== XP_017267965.1 nucleophosmin-like in Kryptolebias marmoratus ==

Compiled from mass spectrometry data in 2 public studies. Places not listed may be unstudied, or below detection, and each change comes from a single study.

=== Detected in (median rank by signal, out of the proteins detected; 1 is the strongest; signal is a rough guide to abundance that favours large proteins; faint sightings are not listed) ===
liver: rank 170 of 800 (1 study)
forebrain: rank 300 of 1200 (1 study)
gonad: rank 220 of 370 (1 study)